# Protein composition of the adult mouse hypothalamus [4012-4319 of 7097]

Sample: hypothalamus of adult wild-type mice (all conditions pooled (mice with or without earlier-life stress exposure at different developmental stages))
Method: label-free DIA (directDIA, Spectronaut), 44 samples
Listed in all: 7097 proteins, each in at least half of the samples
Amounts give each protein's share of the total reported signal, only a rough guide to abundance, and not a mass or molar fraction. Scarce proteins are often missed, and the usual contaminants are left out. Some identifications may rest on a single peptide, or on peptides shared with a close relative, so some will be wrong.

gene,name,share (ppm)
Zdhhc5,Palmitoyltransferase ZDHHC5,19
Cntn3,Contactin-3,19
Jam2,Junctional adhesion molecule B,19
Camk1,Calcium/calmodulin-dependent protein kinase type 1,19
Ccdc146,Coiled-coil domain-containing protein 146,19
Rab28,Ras-related protein Rab-28,19
Cog4,Conserved oligomeric Golgi complex subunit 4,19
Erbin,Erbin,19
Mta3,Metastasis-associated protein MTA3,19
Apc,Adenomatous polyposis coli protein,19
Arrb2,Beta-arrestin-2,19
Memo1,Protein MEMO1,19
Zkscan16,Zinc finger with KRAB and SCAN domains 16,19
Pip4k2c,Phosphatidylinositol 5-phosphate 4-kinase type-2 gamma,19
Synm,Synemin,19
Nt5e,5'-nucleotidase,19
Hdac4,Histone deacetylase 4,19
Ltn1,E3 ubiquitin-protein ligase listerin,19
Cpsf1,Cleavage and polyadenylation specificity factor subunit 1,19
Mrpl55,Large ribosomal subunit protein mL55,19
Prx,Periaxin,19
Entpd6,Ectonucleoside triphosphate diphosphohydrolase 6,19
Pptc7,Protein phosphatase PTC7 homolog,19
Nup54,Nuclear pore complex protein Nup54,19
Trmt10c,tRNA methyltransferase 10 homolog C,19
Sdhc,"Succinate dehydrogenase cytochrome b560 subunit, mitochondrial",19
Ube2h,Ubiquitin-conjugating enzyme E2 H,19
Tbk1,Serine/threonine-protein kinase TBK1,19
Vasp,Vasodilator-stimulated phosphoprotein,19
Ica1l,Islet cell autoantigen 1-like protein,19
Trappc2b,Trafficking protein particle complex 2B,19
Plekha1,Pleckstrin homology domain-containing family A member 1,19
Myl6b,Myosin light chain 6B,19
Cda,Cytidine deaminase,19
Polr2m,DNA-directed RNA polymerase II subunit GRINL1A,19
Rrs1,Ribosome biogenesis regulatory protein homolog,19
Efnb2,Ephrin-B2,19
Ripor2,Rho family-interacting cell polarization regulator 2,19
Pcnp,PEST proteolytic signal-containing nuclear protein,19
Dnajc16,DnaJ homolog subfamily C member 16,19
Slc13a5,Na(+)/citrate cotransporter,19
Fuom,Fucose mutarotase,19
Gpc3,Glypican-3,19
Klhl9,Kelch-like protein 9,19
Jmy,Junction-mediating and -regulatory protein,18
Top2b,DNA topoisomerase 2-beta,18
Mars2,"Methionine--tRNA ligase, mitochondrial",18
Hax1,HCLS1-associated protein X-1,18
Ubqln4,Ubiquilin-4,18
Slc49a4,Solute carrier family 49 member 4,18
Pcsk1,Neuroendocrine convertase 1,18
Pofut2,GDP-fucose protein O-fucosyltransferase 2,18
Lias,"Lipoyl synthase, mitochondrial",18
Clcc1,Chloride channel CLIC-like protein 1,18
Tspan7,Tetraspanin-7,18
Fkbp9,Peptidyl-prolyl cis-trans isomerase FKBP9,18
Fmnl1,Formin-like protein 1,18
Sytl4,Synaptotagmin-like protein 4,18
Msi1,RNA-binding protein Musashi homolog 1,18
Pogz,Pogo transposable element with ZNF domain,18
Tmem94,Transmembrane protein 94,18
Mrc1,Macrophage mannose receptor 1,18
Ntmt1,N-terminal Xaa-Pro-Lys N-methyltransferase 1,18
Pcid2,PCI domain-containing protein 2,18
Dhfr,Dihydrofolate reductase,18
Vmp1,Vacuole membrane protein 1,18
Abcd2,ATP-binding cassette sub-family D member 2,18
Hrg,Histidine-rich glycoprotein,18
Mrpl52,Large ribosomal subunit protein mL52,18
Smchd1,Structural maintenance of chromosomes flexible hinge domain-containing protein 1,18
Tubgcp4,Gamma-tubulin complex component 4,18
Fhit,Bis(5'-adenosyl)-triphosphatase,18
Tcof1,Treacle protein,18
Rint1,RAD50-interacting protein 1,18
Npy,Pro-neuropeptide Y,18
Spred2,"Sprouty-related, EVH1 domain-containing protein 2",18
Cuedc1,CUE domain-containing protein 1,18
Syt10,Synaptotagmin-10,18
Prkaa1,5'-AMP-activated protein kinase catalytic subunit alpha-1,18
Oxnad1,Oxidoreductase NAD-binding domain-containing protein 1,18
Cd38,ADP-ribosyl cyclase/cyclic ADP-ribose hydrolase 1,18
Tceal3,Transcription elongation factor A protein-like 3,18
Mri1,Methylthioribose-1-phosphate isomerase,18
Slc22a23,Solute carrier family 22 member 23,18
Bsdc1,BSD domain-containing protein 1,18
Spryd7,SPRY domain-containing protein 7,18
Sestd1,SEC14 domain and spectrin repeat-containing protein 1,18
Wars2,"Tryptophan--tRNA ligase, mitochondrial",18
Pxmp4,Peroxisomal membrane protein 4,18
Wipi1,WD repeat domain phosphoinositide-interacting protein 1,18
Ighm,Immunoglobulin heavy constant mu,18
Gpat4,Glycerol-3-phosphate acyltransferase 4,18
Thtpa,Thiamine-triphosphatase,18
Nup58,Nucleoporin p58/p45,18
Tmod3,Tropomodulin-3,18
Itpka,Inositol-trisphosphate 3-kinase A,18
Snrpf,Small nuclear ribonucleoprotein F,18
Gng10,Guanine nucleotide-binding protein G(I)/G(S)/G(O) subunit gamma-10,18
Spin1,Spindlin-1,18
Mpdz,Multiple PDZ domain protein,18
Ncoa5,Nuclear receptor coactivator 5,18
Snap23,Synaptosomal-associated protein 23,18
Selenof,Selenoprotein F,18
Dpp8,Dipeptidyl peptidase 8,18
Fxr1,RNA-binding protein FXR1,18
Arhgef17,Rho guanine nucleotide exchange factor 17,18
Slc20a2,Sodium-dependent phosphate transporter 2,18
Sec24d,"SEC24 homolog D, COPII coat complex component",18
Smarcd3,SWI/SNF-related matrix-associated actin-dependent regulator of chromatin subfamily D member 3,18
Pigt,GPI-anchor transamidase component PIGT,18
Serpina6,Corticosteroid-binding globulin,18
Pon3,Serum paraoxonase/lactonase 3,18
Eny2,Transcription and mRNA export factor ENY2,18
Hebp2,Heme-binding protein 2,18
Garnl3,GTPase-activating Rap/Ran-GAP domain-like protein 3,18
Tmem255a,Transmembrane protein 255A,18
Nup50,Nuclear pore complex protein Nup50,18
Vps41,Vacuolar protein sorting-associated protein 41 homolog,18
Luzp1,Leucine zipper protein 1,18
Tbck,TBC domain-containing protein kinase-like protein,18
Mical1,[F-actin]-monooxygenase MICAL1,18
Rasa3,Ras GTPase-activating protein 3,18
Mtpap,"Poly(A) RNA polymerase, mitochondrial",18
Nat10,RNA cytidine acetyltransferase,18
Pts,6-pyruvoyl tetrahydrobiopterin synthase,18
Gemin5,Gem-associated protein 5,18
Gls2,"Glutaminase liver isoform, mitochondrial",18
Bcl2l2,Bcl-2-like protein 2,18
Phkg1,"Phosphorylase b kinase gamma catalytic chain, skeletal muscle/heart isoform",18
Camk1d,Calcium/calmodulin-dependent protein kinase type 1D,18
Bdh2,Dehydrogenase/reductase SDR family member 6,18
Mgst1,Microsomal glutathione S-transferase 1,18
Nacc1,Nucleus accumbens-associated protein 1,18
Hdac5,Histone deacetylase 5,18
Dcun1d4,DCN1-like protein 4,18
Abhd17b,Alpha/beta hydrolase domain-containing protein 17B,18
Abcb10,"ATP-binding cassette sub-family B member 10, mitochondrial",18
Thyn1,Thymocyte nuclear protein 1,18
Flywch1,FLYWCH-type zinc finger-containing protein 1,18
Dph7,Diphthine methyltransferase,17
Noct,Nocturnin,17
Psmf1,Proteasome inhibitor PI31 subunit,17
Smg6,Telomerase-binding protein EST1A,17
Cyth1,Cytohesin-1,17
Tmem177,Transmembrane protein 177,17
Mrpl50,Large ribosomal subunit protein mL50,17
Scaper,S phase cyclin A-associated protein in the ER,17
Washc3,WASH complex subunit 3,17
Grid1,"Glutamate receptor ionotropic, delta-1",17
Rcan2,Calcipressin-2,17
Osbpl10,Oxysterol-binding protein-related protein 10,17
Spag1,Sperm-associated antigen 1,17
Lrrc8c,Volume-regulated anion channel subunit LRRC8C,17
Anapc4,Anaphase-promoting complex subunit 4,17
Mto1,"5-taurinomethyluridine-[tRNA] synthase subunit MTO1, mitochondrial",17
Akap1,"A-kinase anchor protein 1, mitochondrial",17
Ccdc25,Coiled-coil domain-containing protein 25,17
Pcdh9,Protocadherin 9,17
Chkb,Choline/ethanolamine kinase,17
Pmpcb,Mitochondrial-processing peptidase subunit beta,17
Nxf1,Nuclear RNA export factor 1,17
Elmo1,Engulfment and cell motility protein 1,17
Qtrt1,Queuine tRNA-ribosyltransferase catalytic subunit 1,17
Ngly1,Peptide-N(4)-(N-acetyl-beta-glucosaminyl)asparagine amidase,17
Mrpl47,Large ribosomal subunit protein uL29m,17
Astn2,Astrotactin-2,17
Cldn12,Claudin-12,17
Ccdc88a,Girdin,17
Amz2,Archaemetzincin-2,17
Vps8,Vacuolar protein sorting-associated protein 8 homolog,17
Dkc1,H/ACA ribonucleoprotein complex subunit DKC1,17
Rgs19,Regulator of G-protein signaling 19,17
Upf3b,UPF3 regulator of nonsense transcripts homolog B (yeast),17
Smim26,"Gene model 561, (NCBI)",17
Slc7a8,Large neutral amino acids transporter small subunit 2,17
Iqsec2,IQ motif and SEC7 domain-containing protein 2,17
Smyd5,Protein-lysine N-trimethyltransferase SMYD5,17
Gm21698,"Predicted gene, 21698",17
Csl,Citrate synthase,17
Coprs,Coordinator of PRMT5 and differentiation stimulator,17
Anpep,Aminopeptidase N,17
Mtnd4,NADH-ubiquinone oxidoreductase chain 4,17
Dhrs1,Dehydrogenase/reductase SDR family member 1,17
Carmil1,F-actin-uncapping protein LRRC16A,17
Pde8b,"High affinity cAMP-specific and IBMX-insensitive 3',5'-cyclic phosphodiesterase 8B",17
Grip2,Glutamate receptor interacting protein 2,17
Gfra2,GDNF family receptor alpha-2,17
Wdr20,WD repeat-containing protein 20,17
Ccdc43,Coiled-coil domain-containing protein 43,17
Pdcl,Phosducin-like protein,17
Gnpat,Dihydroxyacetone phosphate acyltransferase,17
Ctdp1,RNA polymerase II subunit A C-terminal domain phosphatase,17
Tsc22d2,TSC22 domain family protein 2,17
Fbxl20,F-box/LRR-repeat protein 20,17
Nprl3,GATOR1 complex protein NPRL3,17
Plekha6,Pleckstrin homology domain-containing family A member 6,17
Sdc4,Syndecan-4,17
Atg13,Autophagy-related protein 13,17
Clcn4,H(+)/Cl(-) exchange transporter 4,17
Plekho2,Pleckstrin homology domain-containing family O member 2,17
Itih5,Inter-alpha-trypsin inhibitor heavy chain H5,17
Mcfd2,Multiple coagulation factor deficiency protein 2 homolog,17
Mrps36,Mitochondrial ribosomal protein S36,17
Creg1,Protein CREG1,17
Zdhhc17,Palmitoyltransferase ZDHHC17,17
Atp5if1,"ATPase inhibitor, mitochondrial",17
B4gat1,"Beta-1,4-glucuronyltransferase 1",17
Lysmd1,LysM and putative peptidoglycan-binding domain-containing protein 1,17
Sacs,Sacsin,17
Cfb,Complement factor B,17
Slc25a24,Mitochondrial adenyl nucleotide antiporter SLC25A24,17
Mia2,MIA SH3 domain ER export factor 2,17
Gpr101,Probable G-protein coupled receptor 101,17
Pacs2,Phosphofurin acidic cluster sorting protein 2,17
Rcbtb1,RCC1 and BTB domain-containing protein 1,17
Gpr162,Probable G-protein coupled receptor 162,17
Begain,Brain-enriched guanylate kinase-associated protein,17
Alg11,"GDP-Man:Man(3)GlcNAc(2)-PP-Dol alpha-1,2-mannosyltransferase",17
Mettl13,eEF1A lysine and N-terminal methyltransferase,17
Emc7,Endoplasmic reticulum membrane protein complex subunit 7,17
Spta1,"Spectrin alpha chain, erythrocytic 1",17
Afg1l,AFG1-like ATPase,17
Os9,Protein OS-9,17
Gstm6,Glutathione S-transferase Mu 6,17
Smpdl3a,Cyclic GMP-AMP phosphodiesterase SMPDL3A,17
Tm7sf2,Delta(14)-sterol reductase TM7SF2,17
Slc25a29,Mitochondrial basic amino acids transporter,17
Cradd,Death domain-containing protein CRADD,17
Tmem201,Transmembrane protein 201,17
Smpd1,Sphingomyelin phosphodiesterase,17
Slc11a2,Natural resistance-associated macrophage protein 2,17
Pacsin3,Protein kinase C and casein kinase II substrate protein 3,17
Ubxn4,UBX domain-containing protein 4,17
Sympk,Symplekin,17
Nipal3,NIPA-like protein 3,17
Htr1b,5-hydroxytryptamine receptor 1B,17
Thoc2,THO complex subunit 2,17
Irf3,Interferon regulatory factor 3,17
Chmp1a,Charged multivesicular body protein 1a,17
Slc6a6,Sodium- and chloride-dependent taurine transporter,17
Prkd1,Serine/threonine-protein kinase D1,17
Ip6k1,Inositol hexakisphosphate kinase 1,17
Pgbd5,PiggyBac transposable element-derived protein 5,17
Mix23,Protein MIX23,17
Usp19,Ubiquitin carboxyl-terminal hydrolase 19,17
Ptcd2,"Pentatricopeptide repeat-containing protein 2, mitochondrial",17
Odr4,Protein odr-4 homolog,17
Dis3l2,DIS3-like exonuclease 2,17
Mylk,"Myosin light chain kinase, smooth muscle",17
Naa25,"N-alpha-acetyltransferase 25, NatB auxiliary subunit",16
Lpar1,Lysophosphatidic acid receptor 1,16
Edil3,EGF-like repeat and discoidin I-like domain-containing protein 3,16
Ap3b1,AP-3 complex subunit beta-1,16
Atg12,Ubiquitin-like protein ATG12,16
Dnajb12,DnaJ homolog subfamily B member 12,16
Mrpl32,Large ribosomal subunit protein bL32m,16
Cnot3,CCR4-NOT transcription complex subunit 3,16
Sorl1,Sortilin-related receptor,16
Cfap300,Cilia- and flagella-associated protein 300,16
Macrod2,ADP-ribose glycohydrolase MACROD2,16
Commd1,COMM domain-containing protein 1,16
Stard3nl,STARD3 N-terminal-like protein,16
Sart1,U4/U6.U5 tri-snRNP-associated protein 1,16
Bcat2,"Branched-chain-amino-acid aminotransferase, mitochondrial",16
Tmcc3,Transmembrane and coiled-coil domain protein 3,16
Rabepk,Rab9 effector protein with kelch motifs,16
Anapc5,Anaphase-promoting complex subunit 5,16
Ppp1r12b,Protein phosphatase 1 regulatory subunit 12B,16
Akap10,"A-kinase anchor protein 10, mitochondrial",16
Myo1c,Unconventional myosin-Ic,16
Fyttd1,UAP56-interacting factor,16
Slc37a4,"Solute carrier family 37 (glucose-6-phosphate transporter), member 4",16
Phaf1,Phagosome assembly factor 1,16
Trim5,Tripartite motif-containing 5,16
Gosr1,Golgi SNAP receptor complex member 1,16
Myh1,Myosin-1,16
Lsm4,U6 snRNA-associated Sm-like protein LSm4,16
Scrn2,Secernin-2,16
Ppie,Peptidyl-prolyl cis-trans isomerase E,16
Adgrb3,Adhesion G protein-coupled receptor B3,16
Tenm3,Teneurin-3,16
Clic6,Chloride intracellular channel protein 6,16
Arhgef1,Rho guanine nucleotide exchange factor 1,16
Ppig,Peptidyl-prolyl cis-trans isomerase G,16
Brd3,Bromodomain-containing protein 3,16
Irgm1,Immunity-related GTPase family M protein 1,16
Saal1,Protein SAAL1,16
Hmbs,Porphobilinogen deaminase,16
Spred3,"Sprouty-related, EVH1 domain-containing protein 3",16
Zswim8,Zinc finger SWIM domain-containing protein 8,16
Adcy2,Adenylate cyclase type 2,16
Larp7,La-related protein 7,16
Plpp6,Polyisoprenoid diphosphate/phosphate phosphohydrolase PLPP6,16
Palmd,Palmdelphin,16
Ufsp2,Ufm1-specific protease 2,16
Bacc1,BPTF-associated chromatin complex component 1,16
Dpf2,Zinc finger protein ubi-d4,16
Ubac1,Ubiquitin-associated domain-containing protein 1,16
Nop10,H/ACA ribonucleoprotein complex subunit 3,16
Tmcc1,Transmembrane and coiled-coil domains protein 1,16
Hars2,"Histidine--tRNA ligase, mitochondrial",16
Retreg1,Reticulophagy regulator 1,16
Slc25a40,Mitochondrial glutathione transporter SLC25A40,16
Gapdhs,"Glyceraldehyde-3-phosphate dehydrogenase, testis-specific",16
Cog5,Conserved oligomeric Golgi complex subunit 5,16
Ubap2l,Ubiquitin-associated protein 2-like,16
Bace1,Beta-secretase 1,16
Cnot2,CCR4-NOT transcription complex subunit 2,16